Exoproteome of Achromobacter xylosoxidans Ax200 grown in monoculture

This sample holds the proteins found in the culture medium of the cystic fibrosis isolate A. xylosoxidans Ax200 grown alone. It is the single-species reference for a study of how this bacterium competes with Pseudomonas aeruginosa. Extracellular proteomes of flagellated Gram-negative bacteria typically include shed flagellar and outer membrane components.

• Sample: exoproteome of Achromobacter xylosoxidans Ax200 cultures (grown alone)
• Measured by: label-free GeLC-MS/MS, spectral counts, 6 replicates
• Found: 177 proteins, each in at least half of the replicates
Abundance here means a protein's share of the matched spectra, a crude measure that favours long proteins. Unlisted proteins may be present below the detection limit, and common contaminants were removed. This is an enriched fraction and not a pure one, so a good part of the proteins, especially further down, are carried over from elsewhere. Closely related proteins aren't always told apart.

flagellar filament capping protein FliD (WP_020927362.1): 100000 ppm; chaperonin GroEL (WP_024069397.1): 90000 ppm; flagellin (WP_076468893.1): 67000 ppm; porin (WP_006389209.1): 44000 ppm; VCBS domain-containing protein, partial (WP_246892706.1): 42000 ppm, found in 3 of 6; retention module-containing protein, partial (WP_246892558.1): 42000 ppm, found in 3 of 6; VCBS domain-containing protein, partial (WP_246893278.1): 34000 ppm, found in 3 of 6; VCBS domain-containing protein, partial (WP_246892709.1): 32000 ppm, found in 3 of 6; hypothetical protein (WP_107315506.1): 25000 ppm; VCBS domain-containing protein, partial (WP_246893279.1): 23000 ppm, found in 3 of 6; cytochrome c (WP_047992310.1): 20000 ppm; D-xylose ABC transporter substrate-binding protein (WP_006385627.1): 18000 ppm, found in 5 of 6; BBE domain-containing protein (WP_107316644.1): 16000 ppm; DUF3383 domain-containing protein (WP_107316007.1): 13000 ppm, found in 5 of 6; tripartite tricarboxylate transporter substrate binding protein BugD (WP_054472866.1): 12000 ppm; azurin (WP_006384410.1): 12000 ppm; OmpH family outer membrane protein (WP_020927375.1): 12000 ppm; PLP-dependent aminotransferase family protein (WP_006389678.1): 11000 ppm; elongation factor Tu, partial (WP_246893277.1): 11000 ppm, found in 3 of 6; ABC transporter substrate-binding protein (WP_020924677.1): 10000 ppm, found in 3 of 6; flagellar hook-length control protein FliK (WP_020927355.1): 10000 ppm; ABC transporter substrate-binding protein (WP_054481920.1): 9500 ppm, found in 5 of 6.
molybdate ABC transporter substrate-binding protein (WP_107316361.1): 9300 ppm; leucyl aminopeptidase (WP_020924680.1): 9100 ppm, found in 5 of 6; alcohol dehydrogenase AdhP (WP_006385522.1): 8600 ppm, found in 5 of 6; MetQ/NlpA family ABC transporter substrate-binding protein (WP_054473202.1): 8600 ppm; GTP-binding protein, partial (WP_246892549.1): 8600 ppm, found in 3 of 6; acetylornithine transaminase (WP_107316340.1): 7600 ppm; hypothetical protein (WP_107316682.1): 7100 ppm, found in 3 of 6; DNA-directed RNA polymerase subunit beta' (WP_020925809.1): 7000 ppm, found in 5 of 6; ABC transporter substrate-binding protein (WP_006383965.1): 6700 ppm, found in 5 of 6; MetQ/NlpA family ABC transporter substrate-binding protein (WP_058665579.1): 6400 ppm, found in 5 of 6; ADP-forming succinate--CoA ligase subunit beta (WP_246893235.1): 6400 ppm, found in 3 of 6; flagellar hook-associated protein FlgL (WP_054441627.1): 6200 ppm; tripartite tricarboxylate transporter substrate binding protein BugE (WP_054482262.1): 6200 ppm; acetyl-CoA C-acetyltransferase (WP_107316321.1): 6000 ppm; molecular chaperone HtpG (WP_107316065.1): 6000 ppm, found in 5 of 6; ABC transporter substrate-binding protein (WP_107316689.1): 5600 ppm; type III secretion system translocon subunit SctB (WP_020925219.1): 5500 ppm, found in 3 of 6; aconitate hydratase AcnA (WP_107316434.1): 5200 ppm, found in 5 of 6; pitrilysin family protein (WP_054443159.1): 5200 ppm, found in 5 of 6; Ldh family oxidoreductase (WP_107316817.1): 5000 ppm; phage tail assembly chaperone (WP_020926156.1): 5000 ppm; host specificity protein J (WP_233436977.1): 4900 ppm, found in 5 of 6.
tripartite tricarboxylate transporter substrate binding protein (WP_107315705.1): 4900 ppm; dihydrolipoyllysine-residue acetyltransferase (WP_038503348.1): 4600 ppm, found in 5 of 6; 2-oxoglutarate dehydrogenase complex dihydrolipoyllysine-residue succinyltransferase, partial (WP_246893189.1): 4500 ppm, found in 3 of 6; EF-Tu/IF-2/RF-3 family GTPase, partial (WP_246892710.1): 4300 ppm, found in 3 of 6; recombinase RecA (WP_107315995.1): 4000 ppm, found in 5 of 6; YbhB/YbcL family Raf kinase inhibitor-like protein (WP_054481236.1): 3900 ppm; NADP-dependent isocitrate dehydrogenase (WP_020927763.1): 3900 ppm, found in 3 of 6; ATP-dependent protease ATPase subunit HslU (WP_006389750.1): 3900 ppm, found in 5 of 6; bifunctional glutamate N-acetyltransferase/amino-acid acetyltransferase ArgJ (WP_107316710.1): 3800 ppm; flagellar hook-associated protein FlgK (WP_020927343.1): 3700 ppm, found in 5 of 6; M3 family metallopeptidase (WP_054482398.1): 3400 ppm, found in 5 of 6; hypothetical protein (WP_107316292.1): 3400 ppm; ABC transporter substrate-binding protein (WP_049053500.1): 3100 ppm, found in 5 of 6; Hsp20/alpha crystallin family protein (WP_020928274.1): 2900 ppm, found in 5 of 6; 2-oxoglutarate dehydrogenase E1 component (WP_006389380.1): 2800 ppm, found in 3 of 6; acetate--CoA ligase (WP_053501352.1): 2700 ppm, found in 5 of 6; peptidylprolyl isomerase (WP_053500629.1): 2600 ppm, found in 5 of 6; ABC transporter substrate-binding protein (WP_020927827.1): 2500 ppm, found in 5 of 6; hypothetical protein (WP_246892457.1): 2500 ppm; phage tail tape measure protein (WP_107316042.1): 2500 ppm; isoleucine--tRNA ligase (WP_107315704.1): 2400 ppm, found in 5 of 6; dihydroorotase (WP_006388771.1): 2400 ppm, found in 5 of 6.
threonine synthase (WP_107315999.1): 2300 ppm, found in 4 of 6; DUF4043 family protein (WP_246892487.1): 2200 ppm, found in 3 of 6; transporter substrate-binding domain-containing protein (WP_107316645.1): 2200 ppm, found in 5 of 6; 3-hydroxyacyl-CoA dehydrogenase/enoyl-CoA hydratase family protein (WP_107316422.1): 2100 ppm, found in 5 of 6; ABC transporter substrate-binding protein (WP_107315945.1): 2100 ppm, found in 5 of 6; porphobilinogen synthase (WP_246892650.1): 2000 ppm; superoxide dismutase family protein (WP_006385159.1): 2000 ppm, found in 5 of 6; 3-oxoadipyl-CoA thiolase (WP_107315711.1): 2000 ppm, found in 4 of 6; NADP-dependent malic enzyme (WP_054517235.1): 1900 ppm, found in 4 of 6; DUF1840 domain-containing protein (WP_107316315.1): 1900 ppm; glutamine-hydrolyzing carbamoyl-phosphate synthase small subunit (WP_085941718.1): 1900 ppm, found in 5 of 6; phage tail tube protein (WP_107316041.1): 1900 ppm, found in 5 of 6; flagellar hook capping FlgD N-terminal domain-containing protein (WP_006385247.1): 1800 ppm, found in 5 of 6; winged helix-turn-helix domain-containing protein (WP_246892503.1): 1700 ppm, found in 4 of 6; Hsp20/alpha crystallin family protein (WP_006386589.1): 1700 ppm, found in 5 of 6; protein-methionine-sulfoxide reductase catalytic subunit MsrP, partial (WP_241130169.1): 1700 ppm, found in 3 of 6; copper chaperone PCu(A)C (WP_107316892.1): 1600 ppm, found in 5 of 6; dihydrolipoyl dehydrogenase (WP_107316537.1): 1500 ppm, found in 5 of 6; flagellar protein FlaG (WP_026385327.1): 1500 ppm; MetQ/NlpA family ABC transporter substrate-binding protein (WP_054518306.1): 1500 ppm, found in 4 of 6; hypothetical protein (WP_024068714.1): 1400 ppm, found in 5 of 6; carbonic anhydrase (WP_107316028.1): 1400 ppm, found in 4 of 6.
DUF3053 domain-containing protein (WP_049053731.1): 1400 ppm, found in 5 of 6; siderophore ABC transporter substrate-binding protein (WP_054514916.1): 1400 ppm, found in 4 of 6; hemagglutinin repeat-containing protein (WP_233437042.1): 1300 ppm, found in 3 of 6; zinc-finger domain-containing protein (WP_006389007.1): 1300 ppm, found in 5 of 6; GatB/YqeY domain-containing protein (WP_006386619.1): 1300 ppm; dienelactone hydrolase family protein (WP_024068214.1): 1300 ppm, found in 4 of 6; TRAP transporter substrate-binding protein (WP_246892560.1): 1200 ppm, found in 4 of 6; phage tail protein (WP_054472578.1): 1200 ppm, found in 5 of 6; DegT/DnrJ/EryC1/StrS family aminotransferase (WP_054505698.1): 1200 ppm, found in 4 of 6; TetR/AcrR family transcriptional regulator (WP_246893229.1): 1200 ppm, found in 3 of 6; glycoside hydrolase family 55 protein (WP_246893248.1): 1200 ppm, found in 3 of 6; ABC transporter substrate-binding protein (WP_107316865.1): 1200 ppm, found in 4 of 6; ProQ/FinO family protein (WP_233436917.1): 1100 ppm, found in 5 of 6; malate synthase G (WP_107316786.1): 1100 ppm, found in 4 of 6; N-formylglutamate amidohydrolase (WP_049050987.1): 1100 ppm, found in 5 of 6; tripartite tricarboxylate transporter substrate binding protein (WP_006385212.1): 1100 ppm, found in 3 of 6; phosphoribosylamine--glycine ligase (WP_026384878.1): 1100 ppm, found in 4 of 6; outer membrane protein assembly factor BamB (WP_006387857.1): 1000 ppm, found in 3 of 6; hypothetical protein (WP_107316683.1): 1000 ppm, found in 3 of 6; chorismate synthase (WP_020927002.1): 1000 ppm, found in 5 of 6; aspartate kinase (WP_006387677.1): 980 ppm, found in 4 of 6; biotin/lipoyl-containing protein, partial (WP_343206214.1): 980 ppm, found in 3 of 6.
hypothetical protein (WP_246892488.1): 980 ppm, found in 3 of 6; aminopeptidase P family protein (WP_107315965.1): 980 ppm, found in 4 of 6; aminomethyl-transferring glycine dehydrogenase (WP_107316110.1): 950 ppm, found in 4 of 6; glutamine-hydrolyzing GMP synthase (WP_107315625.1): 940 ppm, found in 3 of 6; dienelactone hydrolase family protein (WP_107316735.1): 930 ppm, found in 5 of 6; filamentous hemagglutinin N-terminal domain-containing protein (WP_246892553.1): 920 ppm, found in 4 of 6; tol-pal system protein YbgF (WP_006388737.1): 900 ppm, found in 3 of 6; dihydrodipicolinate synthase family protein (WP_020924869.1): 870 ppm, found in 3 of 6; Rap1a/Tai family immunity protein (WP_054481323.1): 870 ppm, found in 5 of 6; DNA topoisomerase III (WP_020925716.1): 860 ppm, found in 4 of 6; carbohydrate porin (WP_107316354.1): 860 ppm, found in 3 of 6; TRAP transporter substrate-binding protein (WP_006388529.1): 860 ppm, found in 3 of 6; fumarylacetoacetase (WP_024070409.1): 850 ppm, found in 4 of 6; transcription termination factor NusA (WP_246893269.1): 840 ppm, found in 3 of 6; phage tail assembly chaperone (WP_107316008.1): 810 ppm, found in 4 of 6; phosphoenolpyruvate synthase (WP_060720122.1): 780 ppm, found in 3 of 6; ABC transporter substrate-binding protein (WP_006388595.1): 770 ppm, found in 3 of 6; ADP-glyceromanno-heptose 6-epimerase (WP_006388267.1): 750 ppm, found in 3 of 6; GNAT family N-acetyltransferase (WP_006389822.1): 700 ppm, found in 4 of 6; 2-hydroxyacid dehydrogenase (WP_006384017.1): 690 ppm, found in 4 of 6; bifunctional 4-hydroxy-2-oxoglutarate aldolase/2-dehydro-3-deoxy-phosphogluconate aldolase (WP_006388942.1): 680 ppm, found in 5 of 6; 4-aminobutyrate--2-oxoglutarate transaminase (WP_107316427.1): 680 ppm, found in 5 of 6.
hypothetical protein (WP_020924512.1): 670 ppm, found in 3 of 6; lytic murein transglycosylase (WP_246892384.1): 670 ppm, found in 4 of 6; glutamine--fructose-6-phosphate transaminase (isomerizing) (WP_107316296.1): 650 ppm, found in 4 of 6; ABC transporter substrate-binding protein (WP_006389842.1): 640 ppm, found in 3 of 6; glutathione-disulfide reductase (WP_006384286.1): 630 ppm, found in 4 of 6; outer membrane lipoprotein chaperone LolA (WP_026382313.1): 620 ppm, found in 4 of 6; enoyl-CoA hydratase/isomerase family protein (WP_020927389.1): 620 ppm, found in 4 of 6; tol-pal system protein YbgF (WP_246893193.1): 620 ppm, found in 3 of 6; bifunctional aspartate transaminase/aspartate 4-decarboxylase (WP_107315979.1): 590 ppm, found in 3 of 6; ABC transporter substrate-binding protein (WP_006386979.1): 570 ppm, found in 3 of 6; M15 family metallopeptidase (WP_246892501.1): 550 ppm, found in 4 of 6; BMP family protein (WP_054514205.1): 540 ppm, found in 3 of 6; gephyrin-like molybdotransferase Glp (WP_076471989.1): 540 ppm, found in 5 of 6; bifunctional UDP-N-acetylmuramoyl-L-alanyl-D-glutamate--2,6-diaminopimelate ligase MurE/UDP-N-acetylmuramoyl-tripeptide--D-alanyl-D-alanine ligase MurF (WP_246893216.1): 540 ppm, found in 3 of 6; DUF4148 domain-containing protein (WP_246892576.1): 530 ppm, found in 3 of 6; EF-hand domain-containing protein (WP_049053095.1): 520 ppm, found in 4 of 6; twin-arginine translocation signal domain-containing protein (WP_054480486.1): 510 ppm, found in 3 of 6; peptide-methionine (R)-S-oxide reductase MsrB (WP_038503644.1): 510 ppm, found in 3 of 6; NAD-dependent succinate-semialdehyde dehydrogenase (WP_107316426.1): 510 ppm, found in 4 of 6; M48 family metallopeptidase (WP_107316837.1): 500 ppm, found in 4 of 6; sulfurtransferase (WP_107315992.1): 490 ppm, found in 4 of 6; thymidylate synthase (WP_049053665.1): 460 ppm, found in 3 of 6.
leucine--tRNA ligase (WP_107316350.1): 450 ppm, found in 4 of 6; MetQ/NlpA family ABC transporter substrate-binding protein (WP_246892436.1): 440 ppm, found in 4 of 6; TatD family hydrolase (WP_024068664.1): 440 ppm, found in 3 of 6; iron-containing redox enzyme family protein (WP_049053134.1): 430 ppm, found in 3 of 6; hypothetical protein (WP_246892485.1): 430 ppm, found in 3 of 6; ABC transporter substrate-binding protein (WP_006386466.1): 430 ppm, found in 3 of 6; TetR/AcrR family transcriptional regulator (WP_020924762.1): 430 ppm, found in 3 of 6; cysteine--tRNA ligase (WP_006386553.1): 420 ppm, found in 4 of 6; RNA-binding transcriptional accessory protein Tex (WP_020924625.1): 370 ppm, found in 3 of 6; imelysin family protein (WP_107316399.1): 370 ppm, found in 3 of 6; bifunctional tetrahydrofolate synthase/dihydrofolate synthase (WP_020927368.1): 350 ppm, found in 4 of 6; NIPSNAP family protein (WP_107316473.1): 340 ppm, found in 3 of 6; GTP-binding protein (WP_024070720.1): 340 ppm, found in 3 of 6; ABC transporter substrate-binding protein (WP_026382589.1): 330 ppm, found in 3 of 6; phenylalanine--tRNA ligase subunit beta (WP_006388000.1): 330 ppm, found in 3 of 6; CoA transferase subunit A (WP_107315964.1): 320 ppm, found in 3 of 6; lysozyme inhibitor LprI family protein (WP_233436989.1): 310 ppm, found in 3 of 6; OsmC family protein (WP_006383967.1): 260 ppm, found in 3 of 6; RNA polymerase sigma factor RpoD (WP_246892583.1): 260 ppm, found in 3 of 6; hypothetical protein (WP_047993391.1): 260 ppm, found in 3 of 6; type III secretion system translocon subunit SctE (WP_020925218.1): 260 ppm, found in 3 of 6; ornithine cyclodeaminase family protein (WP_047991191.1): 240 ppm, found in 3 of 6.
amidase (WP_054447623.1): 220 ppm, found in 3 of 6.

The flagellar cap protein FliD and flagellin rank near the top, along with GroEL, a porin and several large VCBS-domain surface proteins. Many periplasmic substrate-binding proteins of ABC and tripartite tricarboxylate transporters appear, which suggests periplasmic leakage or outer membrane vesicles. A type III secretion translocon subunit and phage tail proteins are also detected. Values are NSAF percentages, so they give each protein's share of the sample's identified protein signal, not absolute amounts.